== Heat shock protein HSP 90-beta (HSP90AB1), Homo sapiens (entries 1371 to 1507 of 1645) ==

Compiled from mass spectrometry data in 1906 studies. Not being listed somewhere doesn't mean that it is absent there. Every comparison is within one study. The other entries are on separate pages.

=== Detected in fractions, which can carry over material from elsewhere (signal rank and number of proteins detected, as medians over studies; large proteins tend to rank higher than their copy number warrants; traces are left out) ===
  blood plasma, depleted of abundant proteins — #370 of 2600 (4 studies, 200 to 600)
  stomach, ultrafiltrate below 10 kDa — #310 of 1700 (1 study)
  U2OS cells, chromatin — #460 of 3600 (2 studies, 190 to 730)
  metastatic melanoma tissue, extracellular vesicles — #600 of 6000 (1 study)
  T24 cells, extracellular matrix — #230 of 880 (1 study)
  brain, extracellular matrix — #280 of 1200 (1 study)
  mammary epithelial cells, ribosomes — #240 of 880 (1 study)
  platelets, extracellular vesicles — #240 of 810 (1 study)
  REH cells, nucleus — #320 of 1400 (1 study)
  liver, low-speed pellet — #540 of 3600 (1 study)
  hemodialysis filter membrane eluate, eluate — #290 of 1000 (1 study)
  angular gyrus, sarkosyl-insoluble fraction — #790 of 7500 (1 study)
  skin, amyloid fibril extract — #390 of 1900 (1 study)
  liver, microsomes — #570 of 3800 (1 study)
  HAP1 cells, nucleus — #470 of 2400 (1 study)
  hippocampus, RIPA buffer extract — #610 of 4200 (1 study)
  ARPE-19 cells, early endosomes — #540 of 2600 (1 study)
  fibroblasts, mitochondria — #580 of 2300 (1 study)
  retina, lysis buffer extract — #820 of 4400 (1 study)
  hippocampus, lysis buffer extract — #820 of 4300 (1 study)
  ARPE-19 cells, late endosomes — #630 of 2400 (1 study)
  Huh7 cells, nucleus — #850 of 4200 (1 study)
  RPE1 cells, chromatin — #1000 of 4600 (1 study)

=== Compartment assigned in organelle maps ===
  cytosol — U2OS cells, HFFF2 cells, HEK293 cells, SGBS adipocytes, SGBS preadipocytes, THP-1 cells, iNeurons, HaCaT cells, iPSC-CMs, CFBE41o- cells, A549 cells
  cytoplasm — MRC-5 cells, fibroblasts, liver, HCT116 cells

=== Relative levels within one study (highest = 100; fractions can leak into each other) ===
  HBMEC/ciB cells plasma membrane 100, HBMEC/ciB cells crude membranes 93, hCMEC/D3 cells plasma membrane 45, hCMEC/D3 cells crude membranes 43
  HCC1569 cells 100, HCC1937 cells 82, LCC2 cells 82, HCC1954 cells 79, down to HCC70 cells 56
  induced pluripotent stem cells 100, neural progenitor cells 49, cortical neurons 41
  liver sinusoidal endothelial cells 100, hepatic stellate cells 72, Kupffer cells 36, hepatocytes 32
  induced pluripotent stem cells 100, embryoid bodies 80, foreskin fibroblasts 47
  KG-1 cells 100, OCI-AML2 cells 92, U-937 cells 88, THP-1 cells 83, down to MM1 cells 42
  MDA-MB-231 cells extracellular vesicles 100, MDA-MB-453 cells extracellular vesicles 88, MCF7 cells extracellular vesicles 30, ZR-75 cells extracellular vesicles 30
  embryonic stem cells 100, 2102Ep cells 87, foreskin fibroblasts 37
  HCT116 cells 100, U2OS cells 72, HEK293T cells 43, RPE1 cells 36
  A431 cells 100, Jurkat cells 48, LPS141 cells 46, K562 cells 43, down to BLM cells 26
  Panc 10.05 cells 100, SW1990 cells 82, PANC-1 cells 76, MIA PaCa-2 cells 57, down to HPAC cells 47
  PANC-1 cells 100, PANC-1 and stellate cell co-culture 91, pancreatic stellate cells 18
  PANC-1 and stellate cell co-culture 100, PANC-1 cells 96, pancreatic stellate cells 42
  ES-2 cells 100, OVSAHO cells 94, CaOV3 cells 71, IGROV1 cells 70, down to SK-OV-3 cells 50
  bone marrow reticulocytes 100, reticulocytes 45, red blood cells 19
  fractions of neural stem cells: cytosol 100, whole 94, nucleus 30
  fractions of DiFi cells: extracellular vesicles 100, non-vesicular fraction 90, heavy extracellular vesicles 25
  fractions of HEK293T cells: whole 100, microsomes 51, REEP5-positive ER membrane vesicles 44
  fractions of HEK293T cells: whole 100, SEC61b-positive ER membrane vesicles 56, microsomes 51
  fractions of MDA-MB-231 cells: large extracellular vesicles 100, blebbisomes 27, motile vesicles 23, small extracellular vesicles 19

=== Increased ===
  PeS-9 (4 µM, 48 h) vs DMSO vehicle, in human 22Rv1 prostate cancer cells: 1.6-fold (n=3)
  adrenocortical tumour vs normal adrenal tissue, in adrenal gland tissue from children: 1.5-fold (n=32)
  EBV infection (2 days) vs uninfected, in primary B cells isolated from human peripheral blood and cultured: 3.2-fold (n=3)
  EBV infection (4 days) vs uninfected, in primary B cells isolated from human peripheral blood and cultured: 3.1-fold (n=3)
  EBV infection (7 days) vs uninfected, in primary B cells isolated from human peripheral blood and cultured: 2.3-fold (n=3)
  EBV infection (14 days) vs uninfected, in primary B cells isolated from human peripheral blood and cultured: 2-fold (n=3)
  EBV infection (28 days) vs uninfected, in primary B cells isolated from human peripheral blood and cultured: 2-fold (n=3)
  activated platelet-rich plasma vs platelet-poor plasma, in blood plasma fractions of elderly patients after depletion of abundant proteins: 3.1-fold (n=32)
  COVID-19 patients vs healthy controls, in high-abundance-protein-depleted serum from adult humans: 1.4-fold (n=7)
  end of surgery vs before surgery, in serum of patients undergoing elective major surgery: 3.9-fold (n=20)
  bone marrow (immature) reticulocytes vs circulating reticulocytes, in human bone marrow reticulocytes vs human circulating reticulocytes isolated from peripheral blood: 2.1-fold (n=4)
  triple-negative breast tumor vs matched adjacent non-tumor tissue, in surgically resected breast tissue from patients with triple-negative breast cancer: 2.2-fold (n=9)
  SARS-CoV-2 infection (24 h) vs mock, in human Calu-3 cells: 2-fold (n=3)
  anti-CD3/CD28 activation (12 h) vs unstimulated, in human CD4+ T cells isolated from peripheral blood: 1.9-fold (n=3)
  anti-CD3/CD28 activation with IL-2 (24 h) vs unstimulated, in human CD8+ T cells isolated from peripheral blood: 3-fold (n=3)
  subarachnoid hemorrhage vs control, in cerebrospinal fluid from human patients: 1.4-fold (n=4)
  24 h after BCR stimulation vs before stimulation, in primary chronic lymphocytic leukemia B cells from peripheral blood of patients, cultured ex vivo: 1.6-fold (n=6)
  48 h after BCR stimulation vs before stimulation, in primary chronic lymphocytic leukemia B cells from peripheral blood of patients, cultured ex vivo: 2.1-fold (n=6)
  96 h after BCR stimulation vs before stimulation, in primary chronic lymphocytic leukemia B cells from peripheral blood of patients, cultured ex vivo: 2.5-fold (n=6)
  toxic epidermal necrolysis vs healthy skin, in pan-cytokeratin-positive keratinocytes laser-microdissected from FFPE skin biopsies of people: 1.8-fold (n=5)
  invasive carcinoma vs FOXJ1-negative epithelium, in laser-microdissected epithelial cells from human fallopian tube lesions and high-grade serous carcinoma: 1.5-fold (n=6)
  MG132 vs DMSO in cysteine-free medium, in human HEK293T cells: 2.1-fold (n=4)
  LYSET knockout vs wild type, in lysosomes purified from human HEK293T cells: 1.8-fold (n=3)
  5 µM tebufenpyrad (24 h) vs DMSO solvent control, in culture medium of differentiated human HepaRG cells: 1.9-fold (n=3)
  10 µM tebufenpyrad (24 h) vs DMSO solvent control, in culture medium of differentiated human HepaRG cells: 1.6-fold (n=3)
  elesclomol with CuCl2 vs vehicle (DMSO), in human HT-1080 fibrosarcoma cells: 1.6-fold (n=3)
  SARS-CoV infection (48 h) vs mock, in human Huh7 hepatoma cells: 1.3-fold (n=3)
  DMAG-17 (3 days) vs untreated, in proliferative early-passage human IMR90 lung fibroblasts: 1.6-fold (n=3)
  iPSC 201B7 vs parental dermal fibroblasts, in human induced pluripotent stem cells 201B7 vs human dermal fibroblasts HDF1388 in culture: 6-fold (n=3)
  lesional vs non-lesional skin of psoriasis patients, in laser-microdissected inner epidermis (excluding stratum corneum) of human skin biopsies: 2-fold (n=8)
  lesional psoriasis skin vs healthy control skin, in laser-microdissected inner epidermis (excluding stratum corneum) of human skin biopsies: 2.2-fold (n=8)
  JC polyomavirus infection (day 28) vs mock infection, in small extracellular vesicles from the supernatant of human iPSC-derived astrocytes: 1.6-fold (n=4)
  TNFα and IL-1β stimulation (14 days) vs unstimulated, in small extracellular vesicles from the supernatant of human iPSC-derived astrocytes: 1.5-fold (n=5)
  ATP6V1E1 knockdown vs non-targeting control, in lysosomes isolated by Lyso-IP from human K562 CRISPRi cells (total lysosomal extract): 1.5-fold (n=3)
  25 µM rosiglitazone (72 h) vs untreated, in human KKU-100 cholangiocarcinoma cells: 3.9-fold (n=3)
  lung adenocarcinoma vs matched adjacent normal lung, in surgically resected lung tissue from lung adenocarcinoma patients: 2-fold (n=22)
  classical Hodgkin lymphoma cells vs small lymphocytic lymphoma cells, in laser-microdissected cells from FFPE lymph node tissue of a patient with composite lymphoma: 2.3-fold (n=4, technical repeats)
  M2 macrophages vs monocytes, in monocyte-derived myeloid cells from healthy human blood donors vs monocytes from healthy human blood donors: 1.6-fold (n=3)
  palbociclib (7 days) vs DMSO, in serum-free culture medium of human MDA-MB-231 breast cancer cells: 1.5-fold (n=3)
  IGF1 supplementation vs none, day 3 of differentiation, in primary human myotubes differentiated in culture from skeletal muscle myoblasts in serum-free medium: 1.5-fold (n=4)
  day 10 vs day 1 of differentiation, without IGF1, in primary human myotubes differentiated in culture from skeletal muscle myoblasts in serum-free medium: 1.6-fold (n=4)
  day 10 vs day 1 of differentiation, with IGF1, in primary human myotubes differentiated in culture from skeletal muscle myoblasts in serum-free medium: 1.6-fold (n=4)
  severe COVID-19 vs healthy, in cytosol of blood neutrophils from people: 3-fold (n=4)
  acinar cell carcinoma vs normal, in formalin-fixed paraffin-embedded pancreas tissue from people: 1.9-fold (n=9)
  pancreatoblastoma vs normal, in formalin-fixed paraffin-embedded pancreas tissue from people: 1.8-fold (n=9)
  pancreatic ductal adenocarcinoma vs normal, in formalin-fixed paraffin-embedded pancreas tissue from people: 1.6-fold (n=9)
  cisplatin-induced drug-resistant cells vs parental, in single human PC3 prostate cancer cells: 1.7-fold (n=72)
  12 h after enzymatic dissociation vs undissociated monolayer, in human induced pluripotent stem cell-derived retinal pigment epithelium monolayers: 1.3-fold (n=3)
  48 h after enzymatic dissociation vs undissociated monolayer, in human induced pluripotent stem cell-derived retinal pigment epithelium monolayers: 1.5-fold (n=3)
  periodontitis vs periodontally healthy, in whole saliva of adults aged 55-64 years: 4.1-fold (n=15)
  salivary duct carcinoma vs non-tumoral tissue, in FFPE salivary gland tissue from patients: 4.9-fold (n=3)
  psoriatic lesional skin vs healthy skin, in skin biopsies of human volunteers and psoriasis patients: 1.7-fold (n=5)
  lesional vs normally looking skin of psoriasis patients, in skin biopsies of human volunteers and psoriasis patients: 1.6-fold (n=5)
  7 days after wounding vs 1 day after wounding, in full-thickness skin biopsies from leg wounds of healthy older adults: 1.6-fold (n=14)
  PRDX6 knockout vs wild type, in human SNU475 hepatocarcinoma cells: 1.5-fold (n=4)
  chronic vs acute stimulation at day 8, in in vitro stimulated primary human T cells: 1.6-fold (n=3)

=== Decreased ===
  severe calcific aortic stenosis vs non-stenotic controls, in aortic valve tissue from human patients: 1.6-fold (n=9)
  1 month after liposomal amphotericin B treatment vs active disease before treatment, in plasma-derived extracellular vesicles from patients with visceral leishmaniasis: 2.3-fold (n=3, technical repeats)
  3 months after liposomal amphotericin B treatment vs active disease before treatment, in plasma-derived extracellular vesicles from patients with visceral leishmaniasis: 2.5-fold (n=3, technical repeats)
  adipogenic differentiation (14 days) vs undifferentiated, in human bone marrow-derived mesenchymal stromal cells expanded in culture: 1.7-fold (n=5)
  c9+FTLD-TDP vs healthy control, in brain tissue from human donors: 1.5-fold (n=10)
  day 25 vs day 0 of differentiation, in human cerebral organoids derived from stem cells: 1.6-fold (n=4)
  day 43 vs day 0 of differentiation, in human cerebral organoids derived from stem cells: 1.4-fold (n=4)
  day 70 vs day 0 of differentiation, in human cerebral organoids derived from stem cells: 1.4-fold (n=4)
  day 120 vs day 0 of differentiation, in human cerebral organoids derived from stem cells: 1.4-fold (n=4)
  wild-type anastellin (30 µM, 24 h) vs untreated, in conditioned basal media from primary human coronary artery smooth muscle cells: 3.8-fold (n=3)
  L37AY40A mutant anastellin (30 µM, 24 h) vs untreated, in conditioned basal media from primary human coronary artery smooth muscle cells: 1.8-fold (n=3)
  cortical organoids (IDMA medium) vs undifferentiated iPSCs, in 10-week cortical organoids differentiated from human induced pluripotent stem cells vs human induced pluripotent stem cells (UCLiOO017-A-1 line): 1.6-fold (n=3)
  cortical organoids (BrainPhys medium) vs undifferentiated iPSCs, in 10-week cortical organoids differentiated from human induced pluripotent stem cells vs human induced pluripotent stem cells (UCLiOO017-A-1 line): 2.1-fold (n=3)
  STM METTL3 inhibitor vs DMSO, in cultured human cells: 1.3-fold (n=4)
  30 days of differentiation vs undifferentiated stem cells, in human neocortex-derived neuroepithelial stem cell cultures: 1.7-fold (n=3)
  60 days of differentiation vs undifferentiated stem cells, in human neocortex-derived neuroepithelial stem cell cultures: 1.8-fold (n=3)
  90 days of differentiation vs undifferentiated stem cells, in human neocortex-derived neuroepithelial stem cell cultures: 1.8-fold (n=3)
  120 days of differentiation vs undifferentiated stem cells, in human neocortex-derived neuroepithelial stem cell cultures: 1.6-fold (n=2)
  embryoid body differentiation vs undifferentiated stem cells, in embryoid bodies differentiated from human HS980 embryonic stem cells vs human HS980 embryonic stem cells: 1.4-fold (n=3)
  Alzheimer's disease (Braak 4-6) vs non-demented controls (Braak 0-3), in frontal cortex tissue homogenates from human donors: 1.8-fold (n=30)
  cerebral amyloid angiopathy vs non-demented controls (Braak 0-3), in frontal cortex tissue homogenates from human donors: 2.3-fold (n=5)
  gefitinib-resistant HCC827/GR vs parental HCC827, in human HCC827 lung adenocarcinoma cells: 1.5-fold (n=3)
  MRPS27 knockout vs wild type, in human HEK293 cells: 1.6-fold (n=4)
  day 11 vs day 7 of culture, in human hematopoietic stem cells cultured ex vivo: 1.5-fold (n=4)
  day 12 of hepatogenic differentiation vs day 0 undifferentiated, in human induced pluripotent stem cells undergoing hepatogenic differentiation: 2.8-fold (n=4)
  day 12 of HC3X differentiation vs day 0 undifferentiated, in human induced pluripotent stem cells undergoing hepatogenic differentiation: 3.9-fold (n=4)
  day 20 of HC3X differentiation vs day 0 undifferentiated, in human induced pluripotent stem cells undergoing hepatogenic differentiation: 4.9-fold (n=4)
  MG132 (from 2 h after infection) vs no MG132, in vaccinia virus infection at 12 h, in human HFFF-TERT fibroblasts: 1.3-fold (n=3)
  narciclasine (24 h) vs DMSO, in human HMC3 microglial cells: 1.7-fold (n=3)
  ionizing radiation-induced senescence vs proliferating cells, in human hTERT RPE-1 retinal pigment epithelial cells: 1.8-fold (n=4)
  induced hepatocytes vs iPSCs, both control, in induced hepatocytes differentiated from human iPSCs in culture vs human induced pluripotent stem cells: 2.8-fold (n=5)
  Ngn2-induced neurons (18 days) vs hiPSCs, in human hiPSC-derived Ngn2-induced neurons vs human hiPSCs: 3.6-fold (n=2)
  day 1 vs day 0 of neuronal differentiation, in H9 human embryonic stem cells differentiating into induced neurons by NGN2 induction: 1.4-fold (n=2)
  day 2 vs day 0 of neuronal differentiation, in H9 human embryonic stem cells differentiating into induced neurons by NGN2 induction: 2.1-fold (n=2)
  day 4 vs day 0 of neuronal differentiation, in H9 human embryonic stem cells differentiating into induced neurons by NGN2 induction: 2.9-fold (n=2)
  day 6 vs day 0 of neuronal differentiation, in H9 human embryonic stem cells differentiating into induced neurons by NGN2 induction: 3.1-fold (n=2); this study has 3 more such comparisons